## PH and SEC7 domain-containing protein 4 (PSD4), Homo sapiens [Q8NDX1]

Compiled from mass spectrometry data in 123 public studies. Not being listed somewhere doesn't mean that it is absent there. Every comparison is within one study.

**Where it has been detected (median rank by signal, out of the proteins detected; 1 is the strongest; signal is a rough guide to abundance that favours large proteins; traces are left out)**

* head and neck squamous cell carcinoma tumor — #1500 of 9200 (1 study)
* SiHa cells — #750 of 1400 (1 study)
* CD4+ T cells — #1800 of 7700 (3 studies, 1700 to 4400)
* CD4+CCR6+ T cells — #1600 of 5000 (1 study)
* T2 cells — #1500 of 4700 (1 study)
* KBM-7 cells — #2200 of 7500 (1 study)
* TEX cells — #2100 of 6800 (1 study)
* blood neutrophils — #1600 of 4000 (7 studies, 1200 to 2200)
* CD8+ CAR-T cells — #2100 of 6400 (1 study)
* peripheral blood mononuclear cells — #2100 of 6100 (4 studies, 1800 to 4000)
* naive T cells — #2100 of 5400 (1 study)
* activated CD4+ T cells — #1700 of 3400 (1 study)
* CD8+ T cell clones — #1500 of 2800 (1 study)
* induced regulatory T cells — #1700 of 3500 (1 study)
* T cells — #2000 of 4200 (4 studies, 1500 to 2500)
* sputum — #1600 of 2600 (1 study)
* conventional CD4+ T cells — #1800 of 3000 (1 study)
* memory T cells — #2400 of 5500 (1 study)
* JJN-3 cells — #3100 of 8400 (1 study)
* regulatory T cells — #1900 of 3100 (1 study)
* CD3+ T cells — #1900 of 3100 (1 study)
* NCI-H929 cells — #3200 of 8500 (1 study)
* CD8+ T cells — #1800 of 2600 (1 study)
* THP-1 macrophages (Homo sapiens with Vaccinia virus) — #3000 of 7200 (1 study)
* neutrophils — #2000 of 3200 (3 studies, 1100 to 2900)
* THP-1 cells (Homo sapiens with Semliki Forest virus) — #2500 of 4900 (1 study)
* MOLT-4 cells — #2800 of 6100 (1 study)
* vertebra bone marrow — #2700 of 5400 (1 study)
* OCI-AML2 cells — #2700 of 5200 (2 studies, 2200 to 3200)
* CD4+ CAR-T cells — #2700 of 5100 (1 study)
* MM.1S cells — #3200 of 6800 (5 studies, 420 to 4400)
* U1 cells (Homo sapiens with Human immunodeficiency virus 1) — #3100 of 6400 (1 study)
* chronic lymphocytic leukemia cells — #2300 of 3400 (2 studies, 2100 to 2400)
* peripheral blood leukemia cells — #3000 of 5600 (2 studies, 2400 to 3600)
* RC-K8 cells — #3600 of 7800 (1 study)
* OCI-AML3 cells — #2700 of 4300 (3 studies, 2200 to 3800)
* THP-1 macrophages — #3100 of 5500 (3 studies, 2500 to 3600)
* U-937 cells — #3200 of 6100 (4 studies, 890 to 3900)
* SIG-M5 cells — #3200 of 5800 (1 study)
* OCI-Ly1 cells — #3700 of 7900 (1 study)
* Ramos cells — #3500 of 6800 (1 study)
* SD-1 cells — #3200 of 5700 (1 study)
* iPSC-derived macrophages — #3100 of 5300 (1 study)
* MUTZ-3 cells — #2800 of 4200 (1 study)
* Mono-Mac-6 cells — #3300 of 6000 (1 study)
* NB4 cells — #3300 of 6000 (1 study)
* KG-1 cells — #3400 of 6000 (1 study)
* peripheral blood AML blasts — #3200 of 5500 (1 study)
* THP-1 cells — #3400 of 6100 (9 studies, middle half 3000 to 4000)
* tonsil — #3100 of 5000 (1 study)
* AML cells — #3400 of 5700 (3 studies, 3000 to 3500)
* microglia — #3900 of 7200 (1 study)
* iPSC-derived microglia — #3700 of 6700 (2 studies, 3400 to 4100)
* JeKo-1 cells — #3400 of 5500 (1 study)
* SKM-1 cells — #3600 of 6000 (1 study)
* lymphoma cell lines — #4400 of 9100 (1 study)
* prostate cancer organoids — #3900 of 7100 (1 study)
* MV4-11 cells — #3800 of 6700 (5 studies, 1600 to 5100)
* pelvis bone marrow — #3500 of 5500 (1 study)
* KG-1a cells — #3700 of 6000 (1 study)
* OPM-2 cells — #4300 of 8100 (1 study)
* EOL-1 cells — #3800 of 5900 (1 study)
* HL-60 cells — #3700 of 5700 (3 studies, 3500 to 3800)
* MM6 cells — #3800 of 5900 (1 study)
* Jurkat cells — #4100 of 6800 (7 studies, 1700 to 5400)
* RS4;11 cells — #3800 of 5800 (1 study)
* PLB-985 cells — #3900 of 5900 (1 study)
* bone marrow plasma cells — #4000 of 5900 (1 study)
* HT-1080 cells — #4700 of 8200 (1 study)
* SEM cells — #4800 of 8100 (1 study)
* K562 cells — #4900 of 7700 (5 studies, 3700 to 5300)
* LNCaP cells — #5300 of 8800 (1 study)
* LP-1 cells — #5100 of 8100 (1 study)
* leukemic stem/progenitor cells — #5000 of 7800 (1 study)
* T-ALL cells — #5100 of 7500 (1 study)
* mobilized peripheral blood CD34+ cells — #5500 of 8300 (1 study)
* lung — #6000 of 9800 (2 studies, 5600 to 6400)
* HaCaT cells — #5600 of 8400 (1 study)
* colorectal tumor — #6300 of 10000 (1 study)

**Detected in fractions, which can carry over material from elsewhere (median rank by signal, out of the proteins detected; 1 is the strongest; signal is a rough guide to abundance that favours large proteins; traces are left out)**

* primary NK cells, extracellular vesicles — #520 of 1700 (1 study)
* Jurkat cells, extracellular vesicles — #920 of 4600 (1 study)
* plasma cells, cell surface — #930 of 3500 (1 study)

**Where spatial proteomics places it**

* plasma membrane — THP-1 cells

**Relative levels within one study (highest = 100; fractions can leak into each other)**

* haematopoietic and lymphoid cancer cell lines 100, pancreas cancer cell lines 31, biliary tract cancer cell lines 21, thyroid cancer cells 20, down to soft tissue cancer cell lines 7
* HCC70 cells 100, SK-BR-3 cells 95, HCC1954 cells 87, HCC1569 cells 81, down to BT-549 cells 42
* HCC1419 cells 100, MCF7 cells 58, T47D cells 52, HCC38 cells 44, down to CAL-51 cells 29
* SUM185PE cells 100, MDA-MB-453 cells 77, MDA-MB-468 cells 64, HCC1937 cells 54, down to BT-549 cells 35
* TALL-104 cells 100, CCRF-HSB-2 cells 71, COG-LL-332h cells 56, COG-LL-317 cells 54, down to NALM-16 cells 20
* NOMO-1 cells 100, K562 cells 48, MOLM-16 cells 37

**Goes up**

* 14 days on 2D polystyrene vs day 0 — CD34-positive hematopoietic stem cells from mobilized peripheral blood of healthy donors, expanded in vitro — 1.8x (n=4)
* 14 days on 3D PDMS scaffolds vs day 0 — CD34-positive hematopoietic stem cells from mobilized peripheral blood of healthy donors, expanded in vitro — 1.9x (n=4)
* Semliki Forest virus infection vs mock — human THP-1 cells — 1.5x (n=4)

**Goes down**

* doxycycline-induced EWSR1-FLI1 knockdown vs untreated — human CHLA-10 Ewing sarcoma cells with doxycycline-inducible EWSR1-FLI1 shRNA — 2.2x (n=3)
* compound T (48 h) vs DMSO — human LNCaP cells — 2x (n=3)
* wild-type FLI1 overexpression vs empty vector — human MEG-01 megakaryoblastic cells — 1.6x (n=4)
* chronic vs acute stimulation at day 6 — in vitro stimulated primary human T cells — 1.5x (n=3)

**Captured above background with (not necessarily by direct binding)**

* Kv1.3-TurboID fusion pull-down vs non-TurboID control pull-down — streptavidin pull-downs of biotinylated proteins from human Jurkat T cells — quantified only in Kv1.3-TurboID (n=3)
* SORL1 pull-down vs IgG control — immunoprecipitates from human THP-1 monocytic cell lysates — quantified only in SORL1 IP (n=2)

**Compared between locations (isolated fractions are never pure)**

* nucleus vs cytosol, resting cells — Homo sapiens CD4+ T cells — 1.7x lower (n=3)
* membrane/organelle fraction vs cytosol, resting cells — Homo sapiens CD4+ T cells — 1.7x lower (n=3)
* 30,000 g pellet vs 10,000 g pellet — extracellular vesicles from conditioned medium of human Jurkat cells — 1.6x higher (n=3)
* 100,000 g pellet vs 10,000 g pellet — extracellular vesicles from conditioned medium of human Jurkat cells — 2.6x higher (n=3)

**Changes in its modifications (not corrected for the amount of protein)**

* S1019 phosphorylation (Q8NDX1): 10 µM ALGERNON (72 h) vs untreated — human U251 glioblastoma cells — 1.5x lower (n=4)
* S1019 phosphorylation (Q8NDX1): DYRK1A knockdown (doxycycline 72 h) vs same cells without doxycycline — human U251 glioblastoma cells carrying doxycycline-inducible shRNA — 2x lower (n=4)
* S1020 phosphorylation (Q8NDX1): 10% serum (10 min) vs untreated — human BT-474 cells — 2.8x lower (n=4)
* S1020 phosphorylation (Q8NDX1): cisplatin for 24 h vs untreated, V5-CT45 cells — human OVCAR5 ovarian cancer cells — 4.8x higher (n=4)
* S1020 phosphorylation (Q8NDX1): 10 µM ALGERNON (72 h) vs untreated — human U251 glioblastoma cells — 1.5x lower (n=4)
* S1039 phosphorylation (Q8NDX1): MRTX1257 (24 h) vs DMSO — human NCI-H358 lung cancer cells — 1.6x higher (n=4)
* S1039 and/or T1043 phosphorylation (Q8NDX1): 30 min anti-IgM stimulation vs unstimulated, both with DMSO solvent — human BL-2 Burkitt lymphoma cells — 2.8x higher (n=2)
* S134 phosphorylation (Q8NDX1): activation for 6 h vs unstimulated — human Jurkat T cells — 1.7x higher (n=3)
* S134 phosphorylation (Q8NDX1): cisplatin for 24 h vs untreated, V5 control cells — human OVCAR5 ovarian cancer cells — 2.7x higher (n=4)
* S134 phosphorylation (Q8NDX1): cisplatin for 24 h vs untreated, V5-CT45 cells — human OVCAR5 ovarian cancer cells — 2.8x higher (n=4)
* S134 and/or S143 phosphorylation (Q8NDX1): USP7 inhibitor (4 h) vs untreated — human retinal pigment epithelial cells — 1.4x lower (n=2)
* S143 phosphorylation (Q8NDX1): CRP-XL (10 µg/ml, 5 min) vs resting — washed blood platelets from healthy adult volunteers — 2.2x lower (n=5)
* S143 phosphorylation (Q8NDX1): cisplatin for 24 h vs untreated, V5 control cells — human OVCAR5 ovarian cancer cells — 2.8x higher (n=4)
* S143 phosphorylation (Q8NDX1): cisplatin for 24 h vs untreated, V5-CT45 cells — human OVCAR5 ovarian cancer cells — 2.4x higher (n=4)
* S143 phosphorylation (Q8NDX1): SCF (8 min) vs untreated — human skin-derived mast cells cultured from skin — 1.8x lower (n=3)
* S143 phosphorylation (Q8NDX1): SCF (30 min) vs untreated — human skin-derived mast cells cultured from skin — 2.6x lower (n=3)
* S143 phosphorylation (Q8NDX1): SCF (8 min) vs untreated — human skin-derived mast cells cultured from foreskin tissue — 1.8x lower (n=3)
* S143 phosphorylation (Q8NDX1): SCF (30 min) vs untreated — human skin-derived mast cells cultured from foreskin tissue — 2.6x lower (n=3)
* S143 phosphorylation (Q8NDX1): lipid-tethered Siglec-9 glycopolypeptide vs vehicle, both with LPS for 5 min — CMAS knockout THP-1 macrophages stimulated with LPS — 1.6x lower (n=3)
* S413 phosphorylation (Q8NDX1): ZNF217 knockout vs wild type — human RC-K8 lymphoma cell clones — 1.8x higher (n=4)
* S461 and/or S464 and/or S465 phosphorylation (Q8NDX1): overnight delay vs direct processing, both snap-frozen — mononuclear cells from acute myeloid leukemia patient blood, snap-frozen — 2.5x lower (n=2)
* S488 phosphorylation (Q8NDX1): CRP-XL (10 µg/ml, 5 min) vs resting — washed blood platelets from healthy adult volunteers — 1.8x lower (n=5)